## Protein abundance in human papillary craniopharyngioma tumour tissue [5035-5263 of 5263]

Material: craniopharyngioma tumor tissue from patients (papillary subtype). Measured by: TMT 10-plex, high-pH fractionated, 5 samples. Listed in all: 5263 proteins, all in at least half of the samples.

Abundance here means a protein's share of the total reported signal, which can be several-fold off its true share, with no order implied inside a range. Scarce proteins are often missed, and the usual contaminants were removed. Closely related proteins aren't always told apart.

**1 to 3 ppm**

| id | protein id | description |
| --- | --- | --- |
| A0A0X9USK2 | A0A0X9USK2 | MS-A6 heavy chain variable region |
| A0A140VJU4 | A0A140VJU4 | Testicular tissue protein Li 171 |
| A8K4Q9 | A8K4Q9 | hexokinase |
| A8K5C5 | A8K5C5 | cDNA FLJ77534, highly similar to Homo sapiens membrane protein, palmitoylated 5 (MAGUK p55 subfamily member 5) (MPP5), mRNA |
| A8K602 | A8K602 | Mitogen-activated protein kinase kinase kinase kinase |
| A8K6Q4 | A8K6Q4 | cDNA FLJ76888, highly similar to Homo sapiens RNA binding motif protein 6 (RBM6), mRNA |
| A8K750 | A8K750 | cDNA FLJ78041, highly similar to Homo sapiens NADH dehydrogenase (ubiquinone) flavoprotein 2, 24kDa (NDUFV2), mRNA |
| A8K8N3 | A8K8N3 | cDNA FLJ78740, highly similar to Homo sapiens sperm associated antigen 5 (SPAG5), mRNA |
| A8KA33 | A8KA33 | cDNA FLJ76690, highly similar to Homo sapiens neuronal protein isoform a mRNA |
| ABI3 | Q9P2A4 | ABI gene family member 3 |
| ABLIM3 | O94929 | Actin-binding LIM protein 3 |
| ADAMTSL4 | Q6UY14 | ADAMTS-like protein 4 |
| ADCY6 | O43306 | Adenylate cyclase type 6 |
| AFG2A | Q8NB90 | ATPase family gene 2 protein homolog A |
| ANTXR1 | Q9H6X2 | Anthrax toxin receptor 1 |
| ANXA2P2 | A6NMY6 | Putative annexin A2-like protein |
| AP1G2 | O75843 | AP-1 complex subunit gamma-like 2 |
| AP1S2 | A0A024RBX8 | Adaptor-related protein complex 1, sigma 2 subunit, isoform CRA_d |
| ARFIP2 | A0A087X1E4 | Arfaptin-2 |
| ASAP1 | Q9ULH1 | Arf-GAP with SH3 domain, ANK repeat and PH domain-containing protein 1 |
| ATE1 | O95260 | Arginyl-tRNA--protein transferase 1 |
| ATP4A | P20648 | Potassium-transporting ATPase alpha chain 1 |
| ATP6V0D2 | A0A024R991 | V-type proton ATPase subunit |
| B2R823 | B2R823 | cDNA, FLJ93703, highly similar to Homo sapiens putatative 28 kDa protein (LOC56902), mRNA |
| B2RAI2 | B2RAI2 | cDNA, FLJ94931, highly similar to Homo sapiens zinc finger protein 148 (pHZ-52) (ZNF148), mRNA |
| B3KVH4 | B3KVH4 | cDNA FLJ16549 fis, clone PLACE7003657, highly similar to RAC-alpha serine/threonine-protein kinase (EC 2.7.11.1) |
| B3KXN9 | B3KXN9 | cDNA FLJ45793 fis, clone NT2RI2009233 |
| B4DJI8 | B4DJI8 | cDNA FLJ59702, highly similar to NADPH--cytochrome P450 reductase (EC 1.6.2.4) |
| B4DKR1 | B4DKR1 | MICOS complex subunit MIC60 |
| B4DL67 | B4DL67 | cDNA FLJ53392, highly similar to Ubiquitin-activating enzyme E1 |
| B4E0T8 | B4E0T8 | cDNA FLJ59649, highly similar to Myosin-18A |
| B7Z1F8 | B7Z1F8 | cDNA FLJ53025, highly similar to Complement C4-B |
| B7Z5K2 | B7Z5K2 | cDNA FLJ54289, highly similar to Neural cell adhesion molecule 2 |
| B7Z6G1 | B7Z6G1 | cDNA FLJ50671, highly similar to Periostin |
| B7Z881 | B7Z881 | cDNA FLJ52376, highly similar to Ras GTPase-activating-like protein IQGAP2 |
| BRD1 | O95696 | Bromodomain-containing protein 1 |
| BRMS1L | Q5PSV4 | Breast cancer metastasis-suppressor 1-like protein |
| BTN3A1 | O00481 | Butyrophilin subfamily 3 member A1 |
| CCDC43 | Q86WV7 | CCDC43 protein |
| CCDC61 | Q9Y6R9 | Centrosomal protein CCDC61 |
| CD4 | P01730 | T-cell surface glycoprotein CD4 |
| CD74 | P04233 | HLA class II histocompatibility antigen gamma chain |
| CD99 | A0A096LP69 | CD99 antigen |
| CDC42EP4 | B2R6D8 | CDC42 effector protein (Rho GTPase binding) 4, isoform CRA_a |
| CEP68 | Q76N32 | Centrosomal protein of 68 kDa |
| CERT1 | Q9Y5P4 | Ceramide transfer protein |
| CLDN7 | O95471 | Claudin-7 |
| CNTNAP2 | A0A090N7T7 | Contactin associated protein-like 2 |
| CTBP2 | P56545 | C-terminal-binding protein 2 |
| CTPS1 | P17812 | CTP synthase 1 |
| CWC22 | Q9HCG8 | Pre-mRNA-splicing factor CWC22 homolog |
| D2CPI8 | D2CPI8 | Xeroderma pigmentosum complementation group C protein |
| DEF8 | Q6ZN54 | Differentially expressed in FDCP 8 homolog |
| DENND10P1 | Q6NSW5 | Putative DENN domain-containing protein 10 B |
| DIAPH2 | B7ZLJ0 | DIAPH2 protein |
| DKFZp686D20108 | Q5CZ68 | Uncharacterized protein DKFZp686D20108 |
| DKFZp686E1893 | Q5HYL4 | Uncharacterized protein DKFZp686E1893 |
| DMTN | Q08495 | Dematin |
| DNASE1L1 | P49184 | Deoxyribonuclease-1-like 1 |
| DOCK6 | Q96HP0 | Dedicator of cytokinesis protein 6 |
| DPYD | Q12882 | Dihydropyrimidine dehydrogenase [NADP(+)] |
| EDEM3 | Q9BZQ6 | ER degradation-enhancing alpha-mannosidase-like protein 3 |
| EFHD1 | Q9BUP0 | EF-hand domain-containing protein D1 |
| ELMSAN1 | A0A1C7CYX1 | ELM2 and SANT domain-containing protein 1 |
| EOGT | Q5NDL2 | EGF domain-specific O-linked N-acetylglucosamine transferase |
| EPG5 | Q9HCE0 | Ectopic P granules protein 5 homolog |
| EXOC3L2 | Q2M3D2 | Exocyst complex component 3-like protein 2 |
| FOXP1 | E9PFD3 | Forkhead box protein P1 |
| FPGS | Q05932 | Folylpolyglutamate synthase, mitochondrial |
| GBP6 | Q6ZN66 | Guanylate-binding protein 6 |
| GNPDA2 | Q8TDQ7 | Glucosamine-6-phosphate deaminase 2 |
| H0YIV9 | H0YIV9 | Glutamyl-tRNA(Gln) amidotransferase subunit C, mitochondrial |
| HEATR6 | Q6AI08 | HEAT repeat-containing protein 6 |
| HPS6 | Q86YV9 | BLOC-2 complex member HPS6 |
| HRG | P04196 | Histidine-rich glycoprotein |
| IFT56 | A0AVF1 | Intraflagellar transport protein 56 |
| INPP5B | P32019 | Type II inositol 1,4,5-trisphosphate 5-phosphatase |
| IQGAP3 | A2RRC9 | IQ motif containing GTPase activating protein 3 |
| IRF2BPL | Q9H1B7 | Probable E3 ubiquitin-protein ligase IRF2BPL |
| ITGB7 | P26010 | Integrin beta-7 |
| JUND | P17535 | Transcription factor JunD |
| LENG8 | A0A024R4R9 | Leukocyte receptor cluster (LRC) member 8, isoform CRA_a |
| LHFPL2 | A0A024RAM8 | Lipoma HMGIC fusion partner-like 2, isoform CRA_a |
| LOC51035 | A0A024R539 | Uncharacterized protein |
| LONP2 | Q86WA8 | Lon protease homolog 2, peroxisomal |
| LRSAM1 | A0A024R870 | Leucine rich repeat and sterile alpha motif containing 1, isoform CRA_a |
| MAP3K20 | Q9NYL2 | Mitogen-activated protein kinase kinase kinase 20 |
| MAPK13 | A0A0S2Z542 | Mitogen-activated protein kinase |
| MAPK9 | P45984 | Mitogen-activated protein kinase 9 |
| MARK2 | Q7KZI7 | Serine/threonine-protein kinase MARK2 |
| MEAF6 | Q9HAF1 | Chromatin modification-related protein MEAF6 |
| MMP20 | O60882 | Matrix metalloproteinase-20 |
| MSH6 | P52701 | DNA mismatch repair protein Msh6 |
| MTR | B7ZLW8 | 5-methyltetrahydrofolate-homocysteine methyltransferase |
| MYH7B | A0A087X0T3 | Myosin-7B |
| MYO10 | A0A0A0MQX1 | Unconventional myosin-X |
| NAGLU | P54802 | Alpha-N-acetylglucosaminidase |
| NCDN | Q9UBB6 | Neurochondrin |
| NECAP1 | Q8NC96 | Adaptin ear-binding coat-associated protein 1 |
| NFRKB | A0A024R3N2 | Nuclear factor related to kappaB binding protein, isoform CRA_a |
| NOMO1 | A0A087X117 | Nodal modulator 1 |
| NPL | Q9BXD5 | N-acetylneuraminate lyase |
| NT5DC3 | Q86UY8 | 5'-nucleotidase domain-containing protein 3 |
| NUDCD2 | Q8WVJ2 | NudC domain-containing protein 2 |
| NXT2 | Q9NPJ8 | NTF2-related export protein 2 |
| ORC3 | Q9UBD5 | Origin recognition complex subunit 3 |
| PEX19 | A0A0S2Z497 | Peroxisomal biogenesis factor 19 isoform 1 |
| PISD | Q9UG56 | Phosphatidylserine decarboxylase proenzyme, mitochondrial |
| PITX1 | X5D9A5 | Paired-like homeodomain 1 isoform A |
| PNPLA2 | A0A0K0L4Y0 | Patatin-like phospholipase domain-containing protein 2 |
| POLR2H | P52434 | DNA-directed RNA polymerases I, II, and III subunit RPABC3 |
| POTEKP | Q9BYX7 | Putative beta-actin-like protein 3 |
| POU1F1 | P28069 | Pituitary-specific positive transcription factor 1 |
| PRELID1 | Q9Y255 | PRELI domain-containing protein 1, mitochondrial |
| PRKAB2 | O43741 | 5'-AMP-activated protein kinase subunit beta-2 |
| PRKCQ | Q04759 | Protein kinase C theta type |
| PRKCZ | Q05513 | Protein kinase C zeta type |
| PRKX | A0A024RBU5 | Protein kinase, X-linked, isoform CRA_b |
| PRUNE2 | Q8WUY3 | Protein prune homolog 2 |
| PXDN | Q92626 | Peroxidasin homolog |
| Q53FE8 | Q53FE8 | cDNA FLJ36526 fis, clone TRACH2003347, highly similar to NSFL1 cofactor p47 |
| Q5K634 | Q5K634 | SCCA2/SCCA1 fusion protein isoform 1 |
| Q6TXQ4 | Q6TXQ4 | H3L-like histone |
| Q6ZNP1 | Q6ZNP1 | cDNA FLJ27411 fis, clone WMC04903, highly similar to Myosin light chain kinase, smooth muscle and non-muscle isozymes |
| Q86TX8 | Q86TX8 | Full-length cDNA clone CS0DC015YK16 of Neuroblastoma of Homo sapiens (human) |
| Q9HCC1 | Q9HCC1 | Single chain Fv |
| RABL6 | Q3YEC7 | Rab-like protein 6 |
| RANBP10 | R4GMX8 | Ran-binding protein 10 |
| RAPGEF2 | Q9Y4G8 | Rap guanine nucleotide exchange factor 2 |
| RASIP1 | Q5U651 | Ras-interacting protein 1 |
| RIN2 | Q8WYP3 | Ras and Rab interactor 2 |
| SAMD9 | Q5K651 | Sterile alpha motif domain-containing protein 9 |
| SAP30L | Q9HAJ7 | Histone deacetylase complex subunit SAP30L |
| SCAP | Q12770 | Sterol regulatory element-binding protein cleavage-activating protein |
| SGCE | B7Z2R4 | Epsilon-sarcoglycan |
| SMARCD3 | Q6STE5 | SWI/SNF-related matrix-associated actin-dependent regulator of chromatin subfamily D member 3 |
| SNX14 | Q9Y5W7 | Sorting nexin-14 |
| SP140L | Q9H930 | Nuclear body protein SP140-like protein |
| SRCAP | Q6ZRS2 | Helicase SRCAP |
| SSC5D | A1L4H1 | Soluble scavenger receptor cysteine-rich domain-containing protein SSC5D |
| STAT5A | P42229 | Signal transducer and activator of transcription 5A |
| STON1-GTF2A1L | Q3MIM1 | STON1-GTF2A1L readthrough transcript |
| SYT2 | A0A024R9B3 | Synaptotagmin II, isoform CRA_a |
| TACC1 | O75410 | Transforming acidic coiled-coil-containing protein 1 |
| TCEAL6 | Q6IPX3 | Transcription elongation factor A protein-like 6 |
| TMCC1 | O94876 | Transmembrane and coiled-coil domains protein 1 |
| TMEM259 | Q4ZIN3 | Membralin |
| TMTC4 | Q5T4D3 | Protein O-mannosyl-transferase TMTC4 |
| TOP3B | A0A024R1C2 | DNA topoisomerase |
| TRMT11 | Q7Z4G4 | tRNA (guanine(10)-N(2))-methyltransferase TRMT11 |
| TRMT6 | Q9UJA5 | tRNA (adenine(58)-N(1))-methyltransferase non-catalytic subunit TRM6 |
| TSPAN33 | Q86UF1 | Tetraspanin-33 |
| TSPEAR | Q8WU66 | Thrombospondin-type laminin G domain and EAR repeat-containing protein |
| TUBGCP6 | Q96RT7 | Gamma-tubulin complex component 6 |
| TXNDC16 | Q9P2K2 | Thioredoxin domain-containing protein 16 |
| TYK2 | P29597 | Non-receptor tyrosine-protein kinase TYK2 |
| UGGT2 | Q9NYU1 | UDP-glucose:glycoprotein glucosyltransferase 2 |
| URB1 | O60287 | Nucleolar pre-ribosomal-associated protein 1 |
| UTP3 | Q9NQZ2 | Something about silencing protein 10 |
| VSIR | Q9H7M9 | V-type immunoglobulin domain-containing suppressor of T-cell activation |
| WDFY3 | Q8IZQ1 | WD repeat and FYVE domain-containing protein 3 |
| WDR54 | Q9H977 | WD repeat-containing protein 54 |
| ZC3H11B | A0A1B0GUI2 | Zinc finger CCCH-type-containing 11B pseudogene |
| ZC3H14 | Q6PJT7 | Zinc finger CCCH domain-containing protein 14 |
| ZCCHC24 | Q8N2G6 | Zinc finger CCHC domain-containing protein 24 |
| ZDHHC17 | Q8IUH5 | Palmitoyltransferase ZDHHC17 |
| ZFP37 | Q9Y6Q3 | Zinc finger protein 37 homolog |
| ZNF362 | Q5T0B9 | Zinc finger protein 362 |
| ZNF536 | O15090 | Zinc finger protein 536 |
| ZNF574 | A0A0C4DFM2 | HCG1643764, isoform CRA_b |
| ZNF765 | Q7L2R6 | Zinc finger protein 765 |

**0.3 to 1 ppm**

| gene or accession | accession | protein name |
| --- | --- | --- |
| A8K6Z0 | A8K6Z0 | Spermatogenesis-associated protein 20 |
| A8K8W4 | A8K8W4 | cDNA FLJ77609, highly similar to Homo sapiens DnaJ (Hsp40) homolog, subfamily C, member 16 (DNAJC16), mRNA |
| APOL3 | O95236 | Apolipoprotein L3 |
| B2R825 | B2R825 | Alpha-1,4 glucan phosphorylase |
| B2R8U8 | B2R8U8 | cDNA, FLJ94073, highly similar to Homo sapiens sphingomyelin phosphodiesterase 2, neutral membrane (neutral sphingomyelinase) (SMPD2), mRNA |
| B3KTA4 | B3KTA4 | cDNA FLJ37942 fis, clone CTONG2008595, highly similar to Zinc finger protein 323 |
| B3KX14 | B3KX14 | cDNA FLJ44463 fis, clone UTERU2024969, highly similar to Mortality factor 4-like protein 2 |
| B4E184 | B4E184 | cDNA FLJ53267, highly similar to Optineurin |
| B4E1D8 | B4E1D8 | cDNA FLJ51597, highly similar to C4b-binding protein alpha chain |
| B9D1 | Q9UPM9 | B9 domain-containing protein 1 |
| BIRC6 | Q9NR09 | Dual E2 ubiquitin-conjugating enzyme/E3 ubiquitin-protein ligase BIRC6 |
| C19orf66 | K7EML3 | Chromosome 19 open reading frame 66 |
| C1RL | Q9NZP8 | Complement C1r subcomponent-like protein |
| CCNYL1 | Q8N7R7 | Cyclin-Y-like protein 1 |
| CDK12 | Q9NYV4 | Cyclin-dependent kinase 12 |
| CDK6 | Q00534 | Cyclin-dependent kinase 6 |
| CFHR3 | Q02985 | Complement factor H-related protein 3 |
| CKMT2 | A0A024RAK5 | Creatine kinase, mitochondrial 2 (Sarcomeric), isoform CRA_a |
| DDX31 | Q9H8H2 | ATP-dependent DNA helicase DDX31 |
| DNAJC17 | Q9NVM6 | DnaJ homolog subfamily C member 17 |
| FBXO38 | Q6PIJ6 | F-box only protein 38 |
| FDFT1 | A0A1W2PQ47 | Squalene synthase |
| FNBP1 | Q96RU3 | Formin-binding protein 1 |
| GSTP1 | C7DJS1 | Glutathione S-transferase pi |
| GTF2A1 | P52655 | Transcription initiation factor IIA subunit 1 |
| hCG_28765 | A0A024R152 | HCG28765, isoform CRA_b |
| hIAN7 | A0A090N8P8 | GTPase, IMAP family member 7, isoform CRA_a |
| IFT80 | Q9P2H3 | Intraflagellar transport protein 80 homolog |
| ITPRIPL2 | Q3MIP1 | Inositol 1,4,5-trisphosphate receptor-interacting protein-like 2 |
| MANEAL | Q5VSG8 | Glycoprotein endo-alpha-1,2-mannosidase-like protein |
| MARVELD3 | Q96A59 | MARVEL domain-containing protein 3 |
| MCL1 | Q07820 | Induced myeloid leukemia cell differentiation protein Mcl-1 |
| MED12 | Q93074 | Mediator of RNA polymerase II transcription subunit 12 |
| MTA3 | Q9BTC8 | Metastasis-associated protein MTA3 |
| N4BP1 | O75113 | NEDD4-binding protein 1 |
| NCOA7 | Q8NI08 | Nuclear receptor coactivator 7 |
| NPDC1 | Q5SPY9 | Neural proliferation differentiation and control protein 1 |
| NXT1 | Q9UKK6 | NTF2-related export protein 1 |
| O75441 | O75441 | Latent transforming growth factor-beta binding protein 4 |
| PAK3 | O75914 | Serine/threonine-protein kinase PAK 3 |
| PANK2 | Q9BZ23 | Pantothenate kinase 2, mitochondrial |
| PEX6 | Q13608 | Peroxisomal ATPase PEX6 |
| PKN1 | Q16512 | Serine/threonine-protein kinase N1 |
| PTPRU | Q92729 | Receptor-type tyrosine-protein phosphatase U |
| Q86WD0 | Q86WD0 | Eukaryotic translation initiation factor 4A isoform 2-like protein |
| RBM26 | A0A087X0H9 | RNA-binding protein 26 |
| RIN1 | A0A0S2Z4U0 | Ras and Rab interactor 1 |
| RPL13A | M0QYS1 | 60S ribosomal protein L13a |
| RPS6KA4 | O75676 | Ribosomal protein S6 kinase alpha-4 |
| S6AWE3 | S6AWE3 | IgG L chain |
| SH3BP2 | P78314 | SH3 domain-binding protein 2 |
| SIN3B | O75182 | Paired amphipathic helix protein Sin3b |
| TARS3 | A2RTX5 | Threonine--tRNA ligase 2, cytoplasmic |
| TBL1X | A0A024RBV9 | Transducin (Beta)-like 1X-linked, isoform CRA_a |
| TCEANC2 | X6R7X0 | Transcription elongation factor A N-terminal and central domain-containing protein 2 |
| TTI2 | Q6NXR4 | TELO2-interacting protein 2 |
| USP30 | A0A024RBM3 | Ubiquitin specific peptidase 30, isoform CRA_a |
| ZC3HC1 | Q86WB0 | Zinc finger C3HC-type protein 1 |